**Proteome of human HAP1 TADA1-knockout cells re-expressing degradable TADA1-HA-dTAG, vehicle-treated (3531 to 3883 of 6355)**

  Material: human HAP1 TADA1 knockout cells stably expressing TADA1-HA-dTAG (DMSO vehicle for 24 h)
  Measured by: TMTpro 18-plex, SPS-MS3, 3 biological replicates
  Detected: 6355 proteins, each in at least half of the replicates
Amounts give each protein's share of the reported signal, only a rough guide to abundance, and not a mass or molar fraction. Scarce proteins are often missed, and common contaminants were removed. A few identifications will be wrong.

3531. LRRC1 Leucine-rich repeat-containing protein 1	52 ppm
3532. KIFAP3 Kinesin-associated protein 3	52 ppm
3533. MID1IP1 Mid1-interacting protein 1	52 ppm
3534. KCTD5 BTB/POZ domain-containing protein KCTD5	52 ppm
3535. LYPLAL1 Lysophospholipase-like protein 1	52 ppm
3536. RABGGTB Geranylgeranyl transferase type-2 subunit beta	52 ppm
3537. FOLH1 Glutamate carboxypeptidase 2	52 ppm
3538. MRPL13 Large ribosomal subunit protein uL13m	52 ppm
3539. FSAF1 40S small subunit processome assembly factor 1	52 ppm
3540. FOXK2 Forkhead box protein K2	52 ppm
3541. DHX33 ATP-dependent RNA helicase DHX33	52 ppm
3542. SPINDOC Spindlin interactor and repressor of chromatin-binding protein	52 ppm
3543. COMMD8 COMM domain-containing protein 8	52 ppm
3544. NDUFB7 NADH dehydrogenase [ubiquinone] 1 beta subcomplex subunit 7	52 ppm
3545. COX6B1 Cytochrome c oxidase subunit 6B1	52 ppm
3546. P3H1 Prolyl 3-hydroxylase 1	52 ppm
3547. PTS 6-pyruvoyl tetrahydrobiopterin synthase	52 ppm
3548. CHTF18 Chromosome transmission fidelity protein 18 homolog	52 ppm
3549. ERBIN Erbin	52 ppm
3550. ARHGAP5 Rho GTPase-activating protein 5	52 ppm
3551. RIPK1 Receptor-interacting serine/threonine-protein kinase 1	52 ppm
3552. BCORL1 BCL-6 corepressor-like protein 1	52 ppm
3553. PKMYT1 Membrane-associated tyrosine- and threonine-specific cdc2-inhibitory kinase	51 ppm
3554. POU5F1/POU5F1B POU domain, class 5, transcription factor 1	51 ppm
3555. TFAP4 Transcription factor AP-4	51 ppm
3556. VPS37B Vacuolar protein sorting-associated protein 37B	51 ppm
3557. MTMR2 Phosphatidylinositol-3,5-bisphosphate 3-phosphatase MTMR2	51 ppm
3558. GNAI3 Guanine nucleotide-binding protein G(i) subunit alpha-3	51 ppm
3559. LSM8 U6 snRNA-associated Sm-like protein LSm8	51 ppm
3560. CEP43 Centrosomal protein 43	51 ppm
3561. MAP2K4 Dual specificity mitogen-activated protein kinase kinase 4	51 ppm
3562. NEPRO Nucleolus and neural progenitor protein	51 ppm
3563. NDUFB3 NADH dehydrogenase [ubiquinone] 1 beta subcomplex subunit 3	51 ppm
3564. SLC25A10 Mitochondrial dicarboxylate carrier	51 ppm
3565. DAGLB Diacylglycerol lipase-beta	51 ppm
3566. PEF1 Peflin	51 ppm
3567. USP28 Ubiquitin carboxyl-terminal hydrolase 28	51 ppm
3568. ARHGEF12 Rho guanine nucleotide exchange factor 12	51 ppm
3569. PPM1A Protein phosphatase 1A	51 ppm
3570. SLC7A1 High affinity cationic amino acid transporter 1	51 ppm
3571. PIGS GPI-anchor transamidase component PIGS	51 ppm
3572. KANK1 KN motif and ankyrin repeat domain-containing protein 1	51 ppm
3573. TBC1D10B TBC1 domain family member 10B	51 ppm
3574. SLBP Histone RNA hairpin-binding protein	51 ppm
3575. LACTB Serine beta-lactamase-like protein LACTB, mitochondrial	51 ppm
3576. ZFAND1 AN1-type zinc finger protein 1	51 ppm
3577. SLC27A4 Long-chain fatty acid transport protein 4	51 ppm
3578. CECR2 Chromatin remodeling regulator CECR2	51 ppm
3579. SNRPC U1 small nuclear ribonucleoprotein C	51 ppm
3580. TP53RK EKC/KEOPS complex subunit TP53RK	51 ppm
3581. MLST8 Target of rapamycin complex subunit LST8	51 ppm
3582. ZNF330 Zinc finger protein 330	50 ppm
3583. CEP97 Centrosomal protein of 97 kDa	50 ppm
3584. CDK11B Cyclin-dependent kinase 11B	50 ppm
3585. GNB4 Guanine nucleotide-binding protein subunit beta-4	50 ppm
3586. MRPL28 Large ribosomal subunit protein bL28m	50 ppm
3587. FARS2 Phenylalanine--tRNA ligase, mitochondrial	50 ppm
3588. FAM107B Protein FAM107B	50 ppm
3589. ATP5F1D ATP synthase F(1) complex subunit delta, mitochondrial	50 ppm
3590. SLC2A1 Solute carrier family 2, facilitated glucose transporter member 1	50 ppm
3591. EXOSC1 Exosome complex component CSL4	50 ppm
3592. BCL2L13 Bcl-2-like protein 13	50 ppm
3593. DHRS4 Dehydrogenase/reductase SDR family member 4	50 ppm
3594. REPIN1 DNA-binding protein REPIN1	50 ppm
3595. PDRG1 p53 and DNA damage-regulated protein 1	50 ppm
3596. IFIT5 Interferon-induced protein with tetratricopeptide repeats 5	50 ppm
3597. COPS7B COP9 signalosome complex subunit 7b	50 ppm
3598. CDC7 Cell division cycle 7-related protein kinase	50 ppm
3599. RWDD1 RWD domain-containing protein 1	50 ppm
3600. LSM6 U6 snRNA-associated Sm-like protein LSm6	50 ppm
3601. KMT2C Histone-lysine N-methyltransferase 2C	50 ppm
3602. ACTR1B Beta-centractin	50 ppm
3603. CYC1 Cytochrome c1, heme protein, mitochondrial	50 ppm
3604. GSTZ1 Maleylacetoacetate isomerase	50 ppm
3605. ABT1 Activator of basal transcription 1	50 ppm
3606. C5orf22 UPF0489 protein C5orf22	50 ppm
3607. FBXO21 F-box only protein 21	50 ppm
3608. GABPA GA-binding protein alpha chain	50 ppm
3609. ZFAND5 AN1-type zinc finger protein 5	50 ppm
3610. RAP1A Ras-related protein Rap-1A	50 ppm
3611. NEDD1 Protein NEDD1	50 ppm
3612. PSMF1 Proteasome inhibitor PI31 subunit	50 ppm
3613. FRA10AC1 Protein FRA10AC1	50 ppm
3614. SIL1 Nucleotide exchange factor SIL1	50 ppm
3615. PEA15 Astrocytic phosphoprotein PEA-15	49 ppm
3616. LNPK Endoplasmic reticulum junction formation protein lunapark	49 ppm
3617. MRPS24 Small ribosomal subunit protein uS3m	49 ppm
3618. OSBPL9 Oxysterol-binding protein-related protein 9	49 ppm
3619. POM121/POM121C Nuclear envelope pore membrane protein POM 121	49 ppm
3620. C12orf57 Protein C10	49 ppm
3621. ATP6V1F V-type proton ATPase subunit F	49 ppm
3622. FTSJ1 tRNA (cytidine(32)/guanosine(34)-2'-O)-methyltransferase	49 ppm
3623. COQ5 2-methoxy-6-polyprenyl-1,4-benzoquinol methylase, mitochondrial	49 ppm
3624. CCDC9 Coiled-coil domain-containing protein 9	49 ppm
3625. HTRA2 Serine protease HTRA2, mitochondrial	49 ppm
3626. ERAP1 Endoplasmic reticulum aminopeptidase 1	49 ppm
3627. EIF1AD Probable RNA-binding protein EIF1AD	49 ppm
3628. MAP4K5 Mitogen-activated protein kinase kinase kinase kinase 5	49 ppm
3629. MIF4GD MIF4G domain-containing protein	49 ppm
3630. PRMT7 Protein arginine N-methyltransferase 7	49 ppm
3631. MED8 Mediator of RNA polymerase II transcription subunit 8	49 ppm
3632. SH3GLB2 Endophilin-B2	49 ppm
3633. MIOS GATOR2 complex protein MIOS	49 ppm
3634. CDK5RAP2 CDK5 regulatory subunit-associated protein 2	49 ppm
3635. RAB3D Ras-related protein Rab-3D	49 ppm
3636. COX7C Cytochrome c oxidase subunit 7C, mitochondrial	49 ppm
3637. CD109 CD109 antigen	49 ppm
3638. GATC Glutamyl-tRNA(Gln) amidotransferase subunit C, mitochondrial	49 ppm
3639. GLE1 mRNA export factor GLE1	49 ppm
3640. LSR Lipolysis-stimulated lipoprotein receptor	49 ppm
3641. DMAP1 DNA methyltransferase 1-associated protein 1	49 ppm
3642. H3-3A Histone H3.3	49 ppm
3643. BRCC3 Lys-63-specific deubiquitinase BRCC36	49 ppm
3644. CEP41 Centrosomal protein of 41 kDa	49 ppm
3645. SNX3 Sorting nexin-3	48 ppm
3646. PHAX Phosphorylated adapter RNA export protein	48 ppm
3647. NFIC Nuclear factor 1 C-type	48 ppm
3648. ZNF787 Zinc finger protein 787	48 ppm
3649. STK10 Serine/threonine-protein kinase 10	48 ppm
3650. ATP1A3 Sodium/potassium-transporting ATPase subunit alpha-3	48 ppm
3651. SSR3 Translocon-associated protein subunit gamma	48 ppm
3652. RBMS1/RBMS2/RBMS3 RNA-binding motif, single-stranded-interacting protein 1	48 ppm
3653. SH3BP4 SH3 domain-binding protein 4	48 ppm
3654. PWWP4 Putative PWWP domain-containing DNA repair factor 4	48 ppm
3655. ZNF22 Zinc finger protein 22	48 ppm
3656. TANC1 Protein TANC1	48 ppm
3657. NDUFS4 NADH dehydrogenase [ubiquinone] iron-sulfur protein 4, mitochondrial	48 ppm
3658. REEP4 Receptor expression-enhancing protein 4	48 ppm
3659. PPP1R14A Protein phosphatase 1 regulatory subunit 14A	48 ppm
3660. CHM Rab proteins geranylgeranyltransferase component A 1	48 ppm
3661. ABCC4 ATP-binding cassette sub-family C member 4	48 ppm
3662. TRPS1 Zinc finger transcription factor Trps1	48 ppm
3663. GATB Glutamyl-tRNA(Gln) amidotransferase subunit B, mitochondrial	48 ppm
3664. MCU Calcium uniporter protein, mitochondrial	48 ppm
3665. GLB1 Beta-galactosidase	48 ppm
3666. CEP350 Centrosome-associated protein 350	48 ppm
3667. PURB Transcriptional regulator protein Pur-beta	48 ppm
3668. MRPL17 Large ribosomal subunit protein bL17m	48 ppm
3669. BACC1 BPTF-associated chromatin complex component 1	48 ppm
3670. C15orf39 Uncharacterized protein C15orf39	48 ppm
3671. FN3KRP Ketosamine-3-kinase	48 ppm
3672. ITPK1 Inositol-tetrakisphosphate 1-kinase	48 ppm
3673. KDM6A Lysine-specific demethylase 6A	48 ppm
3674. GGPS1 Geranylgeranyl pyrophosphate synthase	48 ppm
3675. TMEM70 Transmembrane protein 70, mitochondrial	48 ppm
3676. GLUL Glutamine synthetase	48 ppm
3677. YTHDF1 YTH domain-containing family protein 1	48 ppm
3678. GGA2 ADP-ribosylation factor-binding protein GGA2	48 ppm
3679. GPAA1 GPI-anchor transamidase component GPAA1	48 ppm
3680. CTSB Cathepsin B	48 ppm
3681. STAM2 Signal transducing adapter molecule 2	48 ppm
3682. BABAM1 BRISC and BRCA1-A complex member 1	48 ppm
3683. CNOT7 CCR4-NOT transcription complex subunit 7	48 ppm
3684. GFPT2 Glutamine--fructose-6-phosphate aminotransferase [isomerizing] 2	48 ppm
3685. ALCAM CD166 antigen	48 ppm
3686. SLC33A1 Acetyl-coenzyme A transporter 1	48 ppm
3687. CACUL1 CDK2-associated and cullin domain-containing protein 1	47 ppm
3688. WDR76 WD repeat-containing protein 76	47 ppm
3689. TMED8 Protein TMED8	47 ppm
3690. COPS7A COP9 signalosome complex subunit 7a	47 ppm
3691. VPS18 Vacuolar protein sorting-associated protein 18 homolog	47 ppm
3692. M6PR Cation-dependent mannose-6-phosphate receptor	47 ppm
3693. SNX18 Sorting nexin-18	47 ppm
3694. CD59 CD59 glycoprotein	47 ppm
3695. JMJD6 Bifunctional arginine demethylase and lysyl-hydroxylase JMJD6	47 ppm
3696. WDFY1 WD repeat and FYVE domain-containing protein 1	47 ppm
3697. SNUPN Snurportin-1	47 ppm
3698. FAM76A Protein FAM76A	47 ppm
3699. FAM76B Protein FAM76B	47 ppm
3700. RPS27A Ubiquitin-ribosomal protein eS31 fusion protein	47 ppm
3701. FNBP1L Formin-binding protein 1-like	47 ppm
3702. ANKRD11 Ankyrin repeat domain-containing protein 11	47 ppm
3703. ZNF451 E3 SUMO-protein ligase ZNF451	47 ppm
3704. ITM2A Integral membrane protein 2A	47 ppm
3705. AFG1L AFG1-like ATPase	47 ppm
3706. ZNF507 Zinc finger protein 507	47 ppm
3707. ARHGEF10 Rho guanine nucleotide exchange factor 10	47 ppm
3708. IDH3G Isocitrate dehydrogenase [NAD] subunit gamma, mitochondrial	47 ppm
3709. NSD3 Histone-lysine N-methyltransferase NSD3	47 ppm
3710. RIOK2 Serine/threonine-protein kinase RIO2	47 ppm
3711. OS9 Protein OS-9	47 ppm
3712. PRKAB1 5'-AMP-activated protein kinase subunit beta-1	47 ppm
3713. IFT74 Intraflagellar transport protein 74 homolog	47 ppm
3714. RALGAPA1 Ral GTPase-activating protein subunit alpha-1	47 ppm
3715. MYD88 Myeloid differentiation primary response protein MyD88	47 ppm
3716. COG5 Conserved oligomeric Golgi complex subunit 5	47 ppm
3717. GLRX5 Glutaredoxin-related protein 5, mitochondrial	47 ppm
3718. NAP1L5 Nucleosome assembly protein 1-like 5	46 ppm
3719. TJAP1 Tight junction-associated protein 1	46 ppm
3720. GPX7 Glutathione peroxidase 7	46 ppm
3721. MRPL49 Large ribosomal subunit protein mL49	46 ppm
3722. DRAP1 Dr1-associated corepressor	46 ppm
3723. MICALL1 MICAL-like protein 1	46 ppm
3724. DIPK2A Divergent protein kinase domain 2A	46 ppm
3725. NAAA N-acylethanolamine-hydrolyzing acid amidase	46 ppm
3726. VPS13A Intermembrane lipid transfer protein VPS13A	46 ppm
3727. NUP42 Nucleoporin NUP42	46 ppm
3728. PDCL Phosducin-like protein	46 ppm
3729. FUCA2 Plasma alpha-L-fucosidase	46 ppm
3730. UBE3C Ubiquitin-protein ligase E3C	46 ppm
3731. ZBTB21 Zinc finger and BTB domain-containing protein 21	46 ppm
3732. NKIRAS2 NF-kappa-B inhibitor-interacting Ras-like protein 2	46 ppm
3733. WDCP WD repeat and coiled-coil-containing protein	46 ppm
3734. BAIAP2 BAR/IMD domain-containing adapter protein 2	46 ppm
3735. COQ9 Ubiquinone biosynthesis protein COQ9, mitochondrial	46 ppm
3736. NUDT16 U8 snoRNA-decapping enzyme	46 ppm
3737. NUBPL Iron-sulfur cluster transfer protein NUBPL	46 ppm
3738. KIAA1143 Uncharacterized protein KIAA1143	46 ppm
3739. MRPL27 Large ribosomal subunit protein bL27m	46 ppm
3740. NFRKB Nuclear factor related to kappa-B-binding protein	46 ppm
3741. IFT25 Intraflagellar transport protein 25 homolog	46 ppm
3742. CHCHD4 Mitochondrial intermembrane space import and assembly protein 40	46 ppm
3743. VASP Vasodilator-stimulated phosphoprotein	46 ppm
3744. PRUNE1 Exopolyphosphatase PRUNE1	46 ppm
3745. TIMM10 Mitochondrial import inner membrane translocase subunit Tim10	46 ppm
3746. SLC38A1 Sodium-coupled neutral amino acid symporter 1	46 ppm
3747. USP3 Ubiquitin carboxyl-terminal hydrolase 3	46 ppm
3748. MRPL58 Large ribosomal subunit protein mL62	46 ppm
3749. MSTO1 Protein misato homolog 1	46 ppm
3750. P3H3 Prolyl 3-hydroxylase 3	46 ppm
3751. MPC2 Mitochondrial pyruvate carrier 2	46 ppm
3752. NDUFAF1 Complex I intermediate-associated protein 30, mitochondrial	45 ppm
3753. WDR45B WD repeat domain phosphoinositide-interacting protein 3	45 ppm
3754. CCDC22 Coiled-coil domain-containing protein 22	45 ppm
3755. HS2ST1 Heparan sulfate 2-O-sulfotransferase 1	45 ppm
3756. SERGEF Secretion-regulating guanine nucleotide exchange factor	45 ppm
3757. POLE3 DNA polymerase epsilon subunit 3	45 ppm
3758. WLS Protein wntless homolog	45 ppm
3759. DENND4C DENN domain-containing protein 4C	45 ppm
3760. HEATR5A HEAT repeat-containing protein 5A	45 ppm
3761. SKP2 S-phase kinase-associated protein 2	45 ppm
3762. RILPL1 RILP-like protein 1	45 ppm
3763. ZFAND6 AN1-type zinc finger protein 6	45 ppm
3764. CCDC88A Girdin	45 ppm
3765. CTTNBP2NL CTTNBP2 N-terminal-like protein	45 ppm
3766. ATE1 Arginyl-tRNA--protein transferase 1	45 ppm
3767. PDCD2L Programmed cell death protein 2-like	45 ppm
3768. PAPOLG Poly(A) polymerase gamma	45 ppm
3769. PEX3 Peroxisomal biogenesis factor 3	45 ppm
3770. ROBO1 Roundabout homolog 1	45 ppm
3771. NEK7 Serine/threonine-protein kinase Nek7	45 ppm
3772. YEATS2 YEATS domain-containing protein 2	45 ppm
3773. DNPH1 5-hydroxymethyl-dUMP N-hydrolase	45 ppm
3774. MPDZ Multiple PDZ domain protein	45 ppm
3775. LANCL2 LanC-like protein 2	45 ppm
3776. ZFC3H1 Zinc finger C3H1 domain-containing protein	45 ppm
3777. RBM3 RNA-binding protein 3	45 ppm
3778. HAUS5 HAUS augmin-like complex subunit 5	45 ppm
3779. RHPN2/RHPN2P1 Rhophilin-2	45 ppm
3780. NAA40 N-alpha-acetyltransferase 40	45 ppm
3781. PMF1 Polyamine-modulated factor 1	45 ppm
3782. NUDT11/NUDT10 Diphosphoinositol polyphosphate phosphohydrolase 3-beta	45 ppm
3783. SCD Stearoyl-CoA desaturase	44 ppm
3784. ARPP19 cAMP-regulated phosphoprotein 19	44 ppm
3785. C1D Nuclear nucleic acid-binding protein C1D	44 ppm
3786. MTCL2 Microtubule cross-linking factor 2	44 ppm
3787. ELOVL5 Very long chain fatty acid elongase 5	44 ppm
3788. TAF2 Transcription initiation factor TFIID subunit 2	44 ppm
3789. ASCC2 Activating signal cointegrator 1 complex subunit 2	44 ppm
3790. INTS2 Integrator complex subunit 2	44 ppm
3791. UBE2D3/UBE2D2 Ubiquitin-conjugating enzyme E2 D3	44 ppm
3792. C17orf75 Protein Njmu-R1	44 ppm
3793. ARPC5L Actin-related protein 2/3 complex subunit 5-like protein	44 ppm
3794. SNX17 Sorting nexin-17	44 ppm
3795. PRMT9 Protein arginine N-methyltransferase 9	44 ppm
3796. ERGIC3 Endoplasmic reticulum-Golgi intermediate compartment protein 3	44 ppm
3797. PDPR Pyruvate dehydrogenase phosphatase regulatory subunit, mitochondrial	44 ppm
3798. TERF2 Telomeric repeat-binding factor 2	44 ppm
3799. POLR3F DNA-directed RNA polymerase III subunit RPC6	44 ppm
3800. DSCC1 Sister chromatid cohesion protein DCC1	44 ppm
3801. REEP6 Receptor expression-enhancing protein 6	43 ppm
3802. STRIP1 Striatin-interacting protein 1	43 ppm
3803. UQCRQ Cytochrome b-c1 complex subunit 8	43 ppm
3804. HDHD2 Haloacid dehalogenase-like hydrolase domain-containing protein 2	43 ppm
3805. MGST1 Microsomal glutathione S-transferase 1	43 ppm
3806. PCDHB3/PCDHB16/PCDHB8/… Protocadherin beta-3	43 ppm
3807. PRTFDC1 Phosphoribosyltransferase domain-containing protein 1	43 ppm
3808. IFRD2 Interferon-related developmental regulator 2	43 ppm
3809. BAG4 BAG family molecular chaperone regulator 4	43 ppm
3810. CAAP1 Caspase activity and apoptosis inhibitor 1	43 ppm
3811. BAIAP2L1 BAR/IMD domain-containing adapter protein 2-like 1	43 ppm
3812. TRIM32 E3 ubiquitin-protein ligase TRIM32	43 ppm
3813. CLSPN Claspin	43 ppm
3814. KLRG2 Killer cell lectin-like receptor subfamily G member 2	43 ppm
3815. PARP14 Protein mono-ADP-ribosyltransferase PARP14	43 ppm
3816. VPS11 Vacuolar protein sorting-associated protein 11 homolog	43 ppm
3817. ZNHIT2 Zinc finger HIT domain-containing protein 2	43 ppm
3818. FCF1 rRNA-processing protein FCF1 homolog	43 ppm
3819. MYL6B Myosin light chain 6B	43 ppm
3820. ARL6IP5 PRA1 family protein 3	43 ppm
3821. RAD51AP1 RAD51-associated protein 1	43 ppm
3822. GMNN Geminin	43 ppm
3823. CACNA2D2 Voltage-dependent calcium channel subunit alpha-2/delta-2	43 ppm
3824. PRPF18 Pre-mRNA-splicing factor 18	43 ppm
3825. RYBP RING1 and YY1-binding protein	43 ppm
3826. INPP5F Phosphatidylinositide phosphatase SAC2	43 ppm
3827. GBE1 1,4-alpha-glucan-branching enzyme	43 ppm
3828. FIS1 Mitochondrial fission 1 protein	43 ppm
3829. PPP3CA Protein phosphatase 3 catalytic subunit alpha	43 ppm
3830. CDKN1B Cyclin-dependent kinase inhibitor 1B	43 ppm
3831. SLC44A1 Choline transporter-like protein 1	43 ppm
3832. WAC WW domain-containing adapter protein with coiled-coil	43 ppm
3833. CCDC59 Thyroid transcription factor 1-associated protein 26	43 ppm
3834. UHRF2 E3 ubiquitin-protein ligase UHRF2	43 ppm
3835. DIS3L DIS3-like exonuclease 1	42 ppm
3836. SNRPD1 Small nuclear ribonucleoprotein Sm D1	42 ppm
3837. GEMIN2 Gem-associated protein 2	42 ppm
3838. ASF1B Histone chaperone ASF1B	42 ppm
3839. MRPL21 Large ribosomal subunit protein bL21m	42 ppm
3840. UBP1 Upstream-binding protein 1	42 ppm
3841. SCO1 Protein SCO1 homolog, mitochondrial	42 ppm
3842. TRMT11 tRNA (guanine(10)-N(2))-methyltransferase TRMT11	42 ppm
3843. NDUFB9 NADH dehydrogenase [ubiquinone] 1 beta subcomplex subunit 9	42 ppm
3844. PPP1R9B Neurabin-2	42 ppm
3845. DDHD1 Phospholipase DDHD1	42 ppm
3846. DIABLO Diablo IAP-binding mitochondrial protein	42 ppm
3847. R3HCC1 R3H and coiled-coil domain-containing protein 1	42 ppm
3848. HMCES Abasic site processing protein HMCES	42 ppm
3849. HAUS8 HAUS augmin-like complex subunit 8	42 ppm
3850. SNX4 Sorting nexin-4	42 ppm
3851. SNX27 Sorting nexin-27	42 ppm
3852. OXNAD1 Oxidoreductase NAD-binding domain-containing protein 1	42 ppm
3853. HS1BP3 HCLS1-binding protein 3	42 ppm
3854. DDRGK1 DDRGK domain-containing protein 1	42 ppm
3855. ZC2HC1A Zinc finger C2HC domain-containing protein 1A	42 ppm
3856. PLCH1 1-phosphatidylinositol 4,5-bisphosphate phosphodiesterase eta-1	42 ppm
3857. RIOX1 Ribosomal oxygenase 1	42 ppm
3858. TIMM17B Mitochondrial import inner membrane translocase subunit Tim17-B	42 ppm
3859. NCKIPSD NCK-interacting protein with SH3 domain	42 ppm
3860. ZBTB8OS Protein archease	42 ppm
3861. MTCH1 Mitochondrial carrier homolog 1	42 ppm
3862. NME7 Nucleoside diphosphate kinase homolog 7	42 ppm
3863. MCM10 Protein MCM10 homolog	42 ppm
3864. EMSY BRCA2-interacting transcriptional repressor EMSY	42 ppm
3865. MRPL14 Large ribosomal subunit protein uL14m	42 ppm
3866. KIAA1217 Sickle tail protein homolog	42 ppm
3867. ASPSCR1 Tether containing UBX domain for GLUT4	42 ppm
3868. XRCC4 DNA repair protein XRCC4	42 ppm
3869. ACBD6 Acyl-CoA-binding domain-containing protein 6	42 ppm
3870. YRDC Threonylcarbamoyl-AMP synthase	42 ppm
3871. STX8 Syntaxin-8	42 ppm
3872. MED29 Mediator of RNA polymerase II transcription subunit 29	42 ppm
3873. HIBADH 3-hydroxyisobutyrate dehydrogenase, mitochondrial	42 ppm
3874. SAPCD2 Suppressor APC domain-containing protein 2	41 ppm
3875. OXSM 3-oxoacyl-[acyl-carrier-protein] synthase, mitochondrial	41 ppm
3876. ZNF280C Zinc finger protein 280C	41 ppm
3877. MAFK/MAFG Transcription factor MafK	41 ppm
3878. PIH1D1 PIH1 domain-containing protein 1	41 ppm
3879. CHAC2 Glutathione-specific gamma-glutamylcyclotransferase 2	41 ppm
3880. NPTN Neuroplastin	41 ppm
3881. TMTC3 Protein O-mannosyl-transferase TMTC3	41 ppm
3882. CAND2 Cullin-associated NEDD8-dissociated protein 2	41 ppm
3883. HMGCL Hydroxymethylglutaryl-CoA lyase, mitochondrial	41 ppm